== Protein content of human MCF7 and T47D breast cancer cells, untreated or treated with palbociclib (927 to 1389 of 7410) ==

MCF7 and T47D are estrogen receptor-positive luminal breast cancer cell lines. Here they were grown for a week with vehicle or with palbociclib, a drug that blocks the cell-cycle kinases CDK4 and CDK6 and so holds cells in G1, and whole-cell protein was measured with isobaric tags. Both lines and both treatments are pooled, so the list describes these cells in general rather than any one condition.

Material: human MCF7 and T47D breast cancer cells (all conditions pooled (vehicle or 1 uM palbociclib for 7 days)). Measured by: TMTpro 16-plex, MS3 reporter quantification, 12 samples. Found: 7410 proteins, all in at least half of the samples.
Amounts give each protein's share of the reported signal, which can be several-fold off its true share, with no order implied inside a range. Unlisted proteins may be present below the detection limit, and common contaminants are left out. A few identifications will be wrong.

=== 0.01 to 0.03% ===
  AACS
  ABCC1
  ABCF3
  ACAP2
  ACO1
  ACOT9
  ACSL1
  ACSS3
  ACTL6A
  ADAM10
  ADK
  AGFG1
  AGO2
  AHCTF1
  AHNAK2
  AIF1L
  AIP
  AK3
  AKAP13
  AKR1A1
  AKT1
  ALCAM
  ANK3
  ANP32B
  ANXA11
  ANXA4
  APEX1
  APMAP
  APRT
  ARFGAP2
  ARFGEF1
  ARFIP1
  ARHGDIA
  ARID2
  ARPC1B
  ARPC3
  ARPC4
  ASL
  ASPH
  ASS1
  ATP1B1
  ATP5IF1
  ATP5PO
  ATP6V0D1
  ATXN10
  BAG1
  BAZ1A
  BCAS2
  BICD2
  BIRC6
  BLVRA
  BLVRB
  BOD1L1
  BOP1
  BPNT1
  BUB3
  CAB39
  CALM3
  CAPN7
  CAPNS1
  CAPZA1
  CARMIL1
  CASK
  CC2D1A
  CCAR1
  CCDC6
  CCNT1
  CD47
  CDK1
  CDV3
  CELSR2
  CHCHD3
  CHMP4A
  CIAPIN1
  CLIC3
  CLMN
  CLPX
  CMBL
  CMTR1
  CNBP
  CNN2
  CNOT9
  COG5
  COG7
  COLGALT1
  COMT
  COPG2
  COPS4
  CORO7
  CPSF6
  CRABP2
  CRAT
  CSK
  CSNK1A1
  CSTF3
  CTCF
  CTPS1
  CTSB
  CYB5R1
  CYCS
  CYRIB
  DAP3
  DARS2
  DBN1
  DDOST
  DDX20
  DECR1
  DHX36
  DLAT
  DLG1
  DNAAF5
  DNAJB1
  DNAJB11
  DNAJC2
  DNAJC7
  DNAJC8
  DNAJC9
  DOP1B
  DPYSL2
  DSG2
  DTX3L
  DTYMK
  EBNA1BP2
  ECH1
  EDC4
  EEF1B2
  EEF1E1
  EHD4
  EHMT1
  EIF3F
  EIF5A
  ELAC2
  ELAVL1
  ELOB
  EML2
  EPB41L1
  EPB41L2
  EPS8L1
  ERAP1
  ERC1
  ERGIC1
  ERLIN2
  ESD
  ESYT2
  EXOC1
  EXOC2
  EXOC3
  EXOC4
  EXOC5
  EXOC7
  EXOSC10
  FAM136A
  FDPS
  FERMT2
  FLOT1
  FLOT2
  FLYWCH2
  FUCA2
  FUS
  FXR1
  GAA
  GALK1
  GALNT2
  GATD3B
  GCC1
  GGPS1
  GIGYF2
  GLB1
  GNA13
  GNL3
  GNS
  GOLGA1
  GOPC
  GPKOW
  GREB1
  GRHPR
  GRIPAP1
  GRPEL1
  GSTO1
  GTF2F2
  GTF3C4
  H1-0
  H2BC12L
  HDGFL2
  HEATR6
  HELZ2
  HERC4
  HEXA
  HLTF
  HM13
  HMGA1
  HMGB2
  HNRNPA0
  HNRNPDL
  HNRNPF
  HNRNPH1
  HNRNPH3
  HSD17B10
  HSPA14
  HSPA2
  IDH3A
  IKBKG
  INPPL1
  IPO4
  ITGAV
  IVD
  IVL
  KHDRBS1
  KIF11
  KIF4A
  KLC2
  KPNA2
  KRT7
  L1RE1
  LARP4
  LARP4B
  LARP7
  LGALS3BP
  LIG3
  LRPAP1
  LRSAM1
  LSS
  LYAR
  LYPLA2
  MACROH2A2
  MAD1L1
  MAN2A1
  MAN2B1
  MAPK14
  MAPT
  MARCKS
  MARCKSL1
  MAVS
  MCMBP
  MECP2
  MEPCE
  MISP
  MMUT
  MOCS3
  MOGS
  MOV10
  MPP7
  MPST
  MRPL1
  MRPL39
  MRPS5
  MTPN
  NAA25
  NAA50
  NAP1L1
  NAPA
  NAXE
  NCAM2
  NCAPH
  NCOR2
  NDUFA10
  NDUFA4
  NDUFA9
  NDUFS3
  NDUFV1
  NELFB
  NEMF
  NFKB2
  NIPBL
  NKRF
  NOL8
  NT5C2
  NT5C3A
  NT5DC1
  NUCB2
  NUCKS1
  NUDT5
  NUFIP2
  OAT
  OGDH
  OGT
  OXR1
  OXSR1
  PABPC4
  PACSIN2
  PAPOLA
  PARK7
  PARP14
  PARP9
  PBDC1
  PC
  PCMT1
  PCNP
  PCYOX1
  PDAP1
  PDHB
  PDLIM1
  PDLIM5
  PDLIM7
  PEX19
  PGM3
  PHF3
  PHF5A
  PHIP
  PIN4
  PITPNB
  PLCG1
  PLEKHA6
  PLXNB2
  POP1
  PPID
  PPIH
  PPM1A
  PPP1R10
  PPP2R5E
  PPP5C
  PRKAG1
  PRKAR1A
  PRMT5
  PRP4K
  PRPF4
  PRRC2B
  PSMD8
  PSME3
  PSPC1
  PTBP1
  PTK2
  PTPA
  PTPN12
  PTRHD1
  PUM3
  PWP2
  PYM1
  RAB10
  RAB18
  RAB21
  RAB35
  RAB3GAP2
  RABEP2
  RABL3
  RAD21
  RBM17
  RBM27
  RBM39
  RCN1
  RCN2
  RIF1
  RMDN1
  RNF20
  ROCK1
  ROCK2
  RPAP3
  RPL10
  RPL10A
  RPL11
  RPL18A
  RPL27
  RPL27A
  RPL29
  RPL30
  RPL31
  RPL32
  RPN2
  RPS17
  RPS23
  RPS25
  RPS5
  RPS6KB1
  RPS9
  RRP1
  RSF1
  SACM1L
  SAFB2
  SCAF8
  SCFD1
  SEC23B
  SEC63
  SEPTIN2
  SERPINB1
  SETD3
  SF3A3
  SH3BGRL
  SH3GLB2
  SKIC3
  SLC25A1
  SLC25A5
  SLC27A4
  SLIRP
  SMARCA4
  SMG8
  SMS
  SNRPD2
  SNX1
  SPTLC1
  SRP9
  SRPRA
  SRPRB
  SRSF5
  SRSF9
  SSBP1
  STAT3
  STXBP2
  SUPT5H
  SUPT6H
  SVIL
  SWAP70
  TATDN1
  TBC1D15
  TBL3
  TBRG4
  TCAF1
  TCEA1
  TECR
  TFAM
  TFG
  THOC1
  THOP1
  THUMPD1
  TIMM44
  TIPRL
  TMED9
  TMX1
  TOM1L2
  TOMM34
  TRIP6
  TRRAP
  TTF2
  TUBB
  TWF1
  TXLNG
  TXNDC17
  TXNRD1
  U2AF2
  U2SURP
  UBE2L3
  UBE2M
  UBE2N
  UBE2O
  UBE4A
  UBFD1
  UFD1
  UMPS
  USP32
  USP8
  UTP20
  VAPA
  VAV2
  VBP1
  VCPIP1
  VPS26A
  VPS29
  VPS45
  VPS53
  VRK1
  VWA8
  WASHC4
  WFS1
  XPO7
  XRN1
  YWHAQ
  ZC3H14
  ZC3H18
  ZC3H4
  ZC3HAV1
  ZMPSTE24
  ZMYND8
  ZNF185
  ZYX